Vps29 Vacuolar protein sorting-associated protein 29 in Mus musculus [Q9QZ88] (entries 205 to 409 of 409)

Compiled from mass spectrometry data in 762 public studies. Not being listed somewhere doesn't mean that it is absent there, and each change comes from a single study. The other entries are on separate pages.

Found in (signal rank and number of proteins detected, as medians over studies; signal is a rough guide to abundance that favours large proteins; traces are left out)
Hoxb8-derived neutrophils | no. 1200 of 3900 (1 study)
2-cell embryo | no. 820 of 1800 (2 studies, 660 to 990)
quadriceps muscle | no. 1200 of 4000 (3 studies, 1000 to 1500)
left ventricle | no. 1300 of 4800 (5 studies, 1000 to 1500)
spleen T cells | no. 1100 of 3300 (1 study)
pancreas | no. 1600 of 7000 (3 studies, 1400 to 1700)
distal colon | no. 1500 of 6000 (1 study)
immortalized macrophages | no. 1400 of 4900 (1 study)
nucleus accumbens | no. 850 of 1900 (3 studies, 530 to 910)
colon | no. 1200 of 3400 (11 studies, middle half 1100 to 1300)
cortical neurons | no. 1400 of 5200 (8 studies, middle half 880 to 1900)
suprachiasmatic nucleus | no. 760 of 1500 (1 study)
blastocyst | no. 1300 of 4300 (4 studies, 850 to 2400)
cortical GFP-negative cells | no. 1200 of 3900 (2 studies, 1100 to 1400)
KPK cells | no. 1200 of 3700 (1 study)
blood myeloid cells | no. 1600 of 6000 (1 study)
4-cell embryo | no. 900 of 2000 (3 studies, 640 to 1300)
lymph node fibroblastic reticular cells | no. 1100 of 2800 (1 study)
spleen B cells | no. 1600 of 5900 (2 studies, 1200 to 1900)
right atrium | no. 1500 of 5500 (2 studies, 1200 to 1800)
cortical projection neurons | no. 770 of 1400 (1 study)
extensor digitorum longus muscle | no. 1200 of 3400 (2 studies, 910 to 1500)
1-cell embryo | no. 910 of 2000 (2 studies, 570 to 1300)
superior mesenteric artery | no. 1000 of 2400 (1 study)
calvaria | no. 1400 of 4600 (1 study)
KP-1 cells | no. 1200 of 3600 (1 study)
ileum | no. 1300 of 3800 (2 studies, 980 to 1600)
right ventricle | no. 1400 of 4800 (4 studies, 1400 to 1500)
tendon | no. 1200 of 3600 (1 study)
8-cell embryo | no. 910 of 1900 (4 studies, 740 to 1700)
urine | no. 940 of 2000 (1 study)
proximal colon | no. 1600 of 5900 (1 study)
liver endothelial cells | no. 1300 of 4100 (1 study)
soleus muscle | no. 1400 of 4200 (7 studies, 910 to 1500)
small intestine epithelium | no. 1400 of 4200 (2 studies)
head | no. 1600 of 5800 (1 study)
monocytic MDSCs | no. 920 of 1900 (1 study)
NCU10K cells | no. 1300 of 3600 (1 study)
lung tumor-derived cells | no. 920 of 1800 (1 study)
muscle stem cells | no. 1700 of 5900 (2 studies, 1100 to 2200)
lung tumor | no. 1500 of 5000 (2 studies, 1000 to 2000)
intestinal epithelial cells | no. 1900 of 7300 (1 study)
flexor digitorum brevis muscle | no. 900 of 1700 (1 study)
motor cortex | no. 1000 of 2100 (1 study)
granulosa cells | no. 1300 of 3200 (1 study)
cerebral microvessels | no. 1100 of 2300 (1 study)
skeletal muscle fibers | no. 970 of 1800 (1 study)
LLC cells | no. 1700 of 5500 (1 study)
forebrain excitatory neurons | no. 1600 of 4700 (1 study)
forepaw | no. 1400 of 3500 (1 study)
heart infarct border zone | no. 1200 of 2900 (1 study)
intestinal organoids | no. 1600 of 4600 (3 studies, 1200 to 1600)
forearm bone | no. 1900 of 6400 (1 study)
CT26 cells | no. 1100 of 2100 (1 study)
B cells | no. 1800 of 6000 (3 studies, 990 to 2200)
Pfa1 cells | no. 1500 of 4100 (1 study)
neural stem cells | no. 1500 of 4000 (3 studies, 1000 to 1600)
intestine | no. 1800 of 6000 (4 studies, 1000 to 1900)
activated T cells | no. 1100 of 2300 (1 study)
hepatocytes | no. 2000 of 6600 (3 studies, 1500 to 3900)
femur | no. 1500 of 3700 (2 studies, 830 to 2100)
naive CD4+ T cells | no. 1400 of 3100 (1 study)
lineage-negative bone marrow cells | no. 1500 of 4000 (1 study)
Hoxb8 progenitor cells | no. 1700 of 4800 (1 study)
Hoxb8-FL cells | no. 1300 of 2600 (1 study)
cortical astrocytes | no. 2000 of 6500 (1 study)
reticulocytes | no. 1100 of 2000 (1 study)
lung fibroblasts | no. 2100 of 7100 (1 study)
submandibular gland | no. 1500 of 3900 (1 study)
pre-B cells | no. 1400 of 3000 (2 studies, 1300 to 1500)
tibialis anterior muscle | no. 1200 of 2300 (2 studies, 900 to 1500)
pelvis | no. 1900 of 6100 (1 study)
muscle | no. 1500 of 3500 (2 studies, 1400 to 1500)
gastric epithelial cells | no. 1700 of 4400 (1 study)
osteoclasts | no. 1500 of 3400 (1 study)
alveolar type 2 cells | no. 1500 of 3700 (1 study)
3T3-L1 adipocytes | no. 1400 of 3000 (1 study)
skeletal muscle | no. 1500 of 3700 (11 studies, middle half 1300 to 1700)
colon (Mus musculus with Citrobacter rodentium) | no. 1800 of 4700 (1 study)
blood plasma | no. 1300 of 2400 (1 study)
sublingual gland | no. 1700 of 3900 (1 study)
pancreatic epithelial cells | no. 2000 of 5400 (1 study)
back skin | no. 1600 of 3600 (1 study)
ML-1 cells | no. 2200 of 7000 (1 study)
mast cells | no. 2200 of 6600 (1 study)
saliva | no. 1400 of 2700 (1 study)
cardiac endothelial cells | no. 1300 of 2100 (1 study)
hippocampal CA pyramidal cell layer | no. 1700 of 3800 (1 study)
colon epithelial cells | no. 2100 of 5800 (4 studies, 1000 to 3300)
preMegE bone marrow progenitors | no. 1800 of 4200 (1 study)
MH22a cells | no. 2200 of 6300 (1 study)
EpH4 cells | no. 1200 of 1800 (1 study)
Purkinje cells | no. 1400 of 2600 (1 study)
preCFU-E bone marrow progenitors | no. 1900 of 4400 (1 study)
cardiomyocytes | no. 2100 of 5800 (2 studies, 1900 to 2300)
hippocampal slice culture | no. 1200 of 1700 (1 study)
bone marrow pro/pre-B cells | no. 1900 of 4200 (1 study)
cerebrospinal fluid | no. 1300 of 1800 (1 study)
NSC-34 cells | no. 2400 of 6300 (1 study)
spermatogonia | no. 2600 of 7300 (1 study)
CGR8 cells | no. 2400 of 6000 (1 study)
colon epithelium (Mus musculus with Citrobacter rodentium) | no. 2600 of 6300 (1 study)
aortic root | no. 1600 of 2400 (1 study)
rectus femoris muscle | no. 1800 of 2700 (1 study)
dentate gyrus granule cell layer | no. 2100 of 3700 (1 study)
midbrain | no. 2700 of 5100 (1 study)
Th17 cells | no. 2700 of 4600 (2 studies, 1700 to 3800)
cortical neurons (Mus musculus with West Nile virus) | no. 3100 of 4800 (1 study)
sperm | no. 3000 of 4600 (2 studies, 2900 to 3100)

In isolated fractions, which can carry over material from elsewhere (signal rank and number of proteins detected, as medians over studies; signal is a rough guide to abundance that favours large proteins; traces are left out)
brain microvessels, microvascular fragments | no. 180 of 9100 (1 study)
C2C12 cells, cytoplasm | no. 290 of 6900 (1 study)
cortical neuron neurites, neurites | no. 320 of 4500 (1 study)
MIN6 cells, culture medium | no. 160 of 1100 (1 study)
cortical neuron soma, soma | no. 420 of 5800 (1 study)
kidney, nuclear extract | no. 490 of 7200 (1 study)
lung, nuclear extract | no. 500 of 7400 (1 study)
bone marrow neutrophils, neutrophil extracellular traps | no. 460 of 4600 (1 study)
J774 macrophages, light membranes | no. 370 of 3100 (1 study)
stem cells, chromatin | no. 500 of 4300 (1 study)
striatum, synaptic membranes | no. 380 of 2400 (1 study)
hepatic stellate cells, cytosol | no. 440 of 3100 (1 study)
bone marrow neutrophils, neutrophil extracellular traps (Mus musculus with SFTS virus) | no. 540 of 4200 (1 study)
9091 pancreatic cancer cells, culture medium | no. 460 of 2700 (1 study)
embryonic fibroblasts, culture medium | no. 440 of 2200 (2 studies, 230 to 640)
hippocampus, cytosol | no. 850 of 7800 (1 study)
MH-S cells, extracellular vesicles | no. 660 of 4300 (1 study)
bone marrow-derived macrophages, culture medium | no. 350 of 1200 (1 study)
Engelbreth-Holm-Swarm sarcoma, extracellular matrix | no. 420 of 1600 (1 study)
liver, nuclear extract | no. 850 of 6500 (1 study)
inferior colliculus, synaptosome-enriched P2 fraction | no. 720 of 4700 (1 study)
T-cell blasts, T-cell immunological synaptosomes | no. 610 of 3300 (1 study)
mesothelial cells, membranes | no. 830 of 6000 (1 study)
cerebral cortex, cytosol | no. 980 of 8200 (1 study)
small intestinal epithelial cells, cytosol | no. 770 of 4900 (1 study)
bone marrow, cytoplasm | no. 940 of 7300 (1 study)
cerebral cortex, synaptosomes | no. 890 of 6400 (2 studies, 880 to 910)
astrocytes, culture medium | no. 670 of 3400 (1 study)
dermal microvascular endothelial cells, extracellular vesicles | no. 660 of 3300 (1 study)
pancreatic cancer cells, culture medium | no. 610 of 2800 (1 study)
gonadal white adipocytes, culture medium | no. 960 of 6900 (1 study)
cancer-associated fibroblasts, culture medium | no. 680 of 3400 (1 study)
hippocampus, synaptosomes | no. 870 of 5000 (3 studies, 700 to 1200)
mesothelial cells, cytosol | no. 840 of 4200 (1 study)
T-cell blasts, exosomes | no. 740 of 3100 (1 study)
cortical neurons, membranes | no. 620 of 2100 (1 study)
brain, extracellular vesicles | no. 830 of 3700 (1 study)
striatum, synaptosomes | no. 1200 of 7800 (1 study)
bone marrow, membranes | no. 1300 of 8500 (1 study)
frontal cortex, synaptosomes | no. 780 of 3000 (1 study)
synaptosomes | no. 800 of 3000 (1 study)
cortical cultures, culture medium (Mus musculus with Human alphaherpesvirus 1) | no. 770 of 2600 (1 study)
8661 pancreatic cancer cells, culture medium | no. 790 of 2600 (1 study)
GT1-7 cells, light organelle pellet | no. 920 of 3500 (1 study)
liver, cytoplasm | no. 1300 of 6600 (1 study)
heart left ventricle, soluble fraction | no. 1000 of 3800 (1 study)
E0771 LM2 cells, plasma membrane | no. 980 of 3300 (1 study)
small intestinal epithelial cells, membranes | no. 1400 of 6400 (1 study)
lung, extracellular vesicles | no. 1000 of 3600 (1 study)
C2C12 cells, nucleus | no. 1300 of 5800 (1 study)
embryonic stem cells, chromatin | no. 1600 of 7900 (1 study)
brain and spinal cord, myelin | no. 1300 of 4400 (1 study)

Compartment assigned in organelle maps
plasma membrane (UniProt gives cytoplasm and membrane) | cortical neurons

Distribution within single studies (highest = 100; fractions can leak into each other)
lung 100, kidney 55, spleen 41, thymus 39
subcutaneous white adipose tissue 100, heart 97, gonadal adipose tissue 85, brain 76, down to spleen 26
fractions of neural stem cells: cytosol 100, whole 53, nucleus 17
fractions of 4T1 cells: large extracellular vesicles 100, blebbisomes 89, small extracellular vesicles 79, 2800 g pellet 47, down to motile vesicles 20

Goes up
Compound 27 Elovl1 inhibitor (7 days) vs vehicle [membrane fraction of bone marrow cells from INR leukemic mice co-cultured with bone marrow endothelial cells]: 2.3-fold (n=3)
day 3 vs day 0 of reprogramming, CYLD-deficient [mouse embryonic fibroblasts and early iPSC colonies during reprogramming with Yamanaka factors]: 1.5-fold (n=3)
cardiac-specific Cox10 knockout vs wild type [heart of young mice]: 1.4-fold (n=5)
db/db diabetes vs lean db/m, both treated with AAV9-GFP [heart tissue of adult mice (db/m or db/db, C57BLKS/J background)]: quantified only in db/db + GFP (n=4)
day 4 neutrophils vs day 0 progenitors, control cells [neutrophils differentiated from mouse Hoxb8 cells for 4 days vs mouse Hoxb8 cell-derived progenitors, before differentiation]: 1.9-fold (n=3)
high-fat diet vs regular chow diet, 6 months [liver of Ldlr-deficient mice]: 1.6-fold (n=6)
IgE, IL-4 and IL-33 vs untreated [cultured primary mouse mast cells]: 1.9-fold (n=4)
E17 vs E15.5 [polysome fraction from neocortex of CD-1 mice]: 1.8-fold (n=3)
Mettl9 knockout vs wild type [neural stem cells differentiated in culture from mouse E14 embryonic stem cells]: 1.7-fold (n=3)
valinomycin with oleic acid vs valinomycin alone [mouse NIH-3T3 fibroblasts]: 1.9-fold (n=3)

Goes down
LPS + IL-4 stimulation vs naive [primary B cells from mouse lymph nodes, activated in culture]: 1.5-fold (n=3)
wild-type C. rodentium-attached cells (6 dpi) vs uninfected [EpCAM+ colonic epithelial cells sorted from distal colon of C57BL/6 mice]: 1.7-fold (n=3)
CRM12 C. rodentium-attached cells (6 dpi) vs uninfected [EpCAM+ colonic epithelial cells sorted from distal colon of C57BL/6 mice]: 1.8-fold (n=3)
CYLD-deficient vs wild-type, day 4 of reprogramming [mouse embryonic fibroblasts and early iPSC colonies during reprogramming with Yamanaka factors]: 1.5-fold (n=3)
2iL to serum/LIF for 1 day vs 2iL [mouse E14Tg2a embryonic stem cells]: 1.6-fold (n=3)
wild-type Citrobacter rodentium infection vs uninfected [intestinal epithelial cells isolated from the colon of mice]: 1.5-fold (n=2)
valinomycin vs vehicle [mouse NIH-3T3 fibroblasts]: 4.2-fold (n=3)
Ube2h conditional knockout (Vav1-Cre) vs wild type [sorted blood reticulocytes of mice]: 1.4-fold (n=3)

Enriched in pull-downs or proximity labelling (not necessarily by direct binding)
BMAL1 pull-down vs IgG control, ZT7 [chromatin immunoprecipitates from formaldehyde-crosslinked lung of C57BL/6N mice]: quantified only in BMAL1 ZT7 (n=3)
CLOCK pull-down vs IgG control, ZT7 [chromatin immunoprecipitates from formaldehyde-crosslinked lung of C57BL/6N mice]: quantified only in CLOCK ZT7 (n=3)
TMEM192-3xHA anti-HA LysoIP vs untagged background, cells without human APOE [anti-HA lysosome immunoprecipitates from mouse Neuro-2a neuroblastoma cells]: 10-fold (n=3)
TMEM192-3xHA anti-HA LysoIP vs untagged background, cells expressing human APOE3 [anti-HA lysosome immunoprecipitates from mouse Neuro-2a neuroblastoma cells]: 15-fold (n=3)
TMEM192-3xHA anti-HA LysoIP vs untagged background, cells expressing human APOE4 [anti-HA lysosome immunoprecipitates from mouse Neuro-2a neuroblastoma cells]: 14-fold (n=3)

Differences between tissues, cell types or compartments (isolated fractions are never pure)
MoVes vs small EVs [extracellular vesicles from mouse 4T1 breast cancer cells]: 3.5-fold lower (n=3)
MoVes vs large EVs [extracellular vesicles from mouse 4T1 breast cancer cells]: 5.4-fold lower (n=3)
brain capillary fraction vs whole brain lysate [Mus musculus]: 3.4-fold lower (n=4)
cerebellum vs hippocampus, males [Mus musculus synaptic membranes]: 1.9-fold higher (n=4)
GFP-positive interneurons vs GFP-negative cells, both from sham mice [Mus musculus]: 1.8-fold lower (n=6)
kidney vs liver, ZT4 [Mus musculus nuclear extract]: 2-fold higher (n=3)
kidney vs liver, ZT10 [Mus musculus nuclear extract]: 2.3-fold higher (n=3)
liver vs brain [Mus musculus]: 1.4-fold lower (n=2)
lung vs kidney [Mus musculus]: 1.6-fold higher (n=3)
nucleus vs whole cell input [mouse neural stem cells]: 3.2-fold lower (n=4)
nucleus vs cytosol [mouse neural stem cells]: 6.1-fold lower (n=4)
sorted mast cells vs total peritoneal exudate cells [Mus musculus]: 2.3-fold higher (n=6)
exosomes vs parental cell lysate [Mus musculus T-cell blasts]: 3.6-fold higher (n=3)
TIS vs parental cell lysate [Mus musculus T-cell blasts]: 3.8-fold higher (n=3)
tendon vs muscle-tendon junction [soleus muscle of mice, dissected into parts]: 2.3-fold higher (n=4)

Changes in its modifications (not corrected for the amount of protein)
Y69 phosphotyrosine (Q9QZ88): Fgfr2 lacking exon 18 vs full-length Fgfr2 [mouse NMuMG mammary epithelial cells stably expressing the indicated construct]: 1.6-fold higher (n=3)